MGAL_10B045518 (T-complex protein 1 subunit gamma) in Mytilus galloprovincialis

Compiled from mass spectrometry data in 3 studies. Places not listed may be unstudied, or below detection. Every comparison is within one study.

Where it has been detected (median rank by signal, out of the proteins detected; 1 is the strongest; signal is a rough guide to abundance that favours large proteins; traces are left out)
  gill | no. 99 of 3600 (1 study)
  oocytes | no. 100 of 2700 (1 study)
  hemocytes | no. 170 of 1100 (1 study)